**Toxoplasma gondii TGGT1_299810 (cysteine-tRNA synthetase (CysRS))**

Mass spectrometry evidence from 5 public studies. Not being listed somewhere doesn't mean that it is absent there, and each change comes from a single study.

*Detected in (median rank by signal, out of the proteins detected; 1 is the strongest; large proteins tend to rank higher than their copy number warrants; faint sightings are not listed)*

  tachyzoites [no. 460 of 4400 (3 studies, 380 to 490)]
  cultured cells [no. 390 of 2600 (1 study)]

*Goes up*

  Toxoplasma gondii infection vs uninfected [cultured human cells]: quantified only in infected (n=6)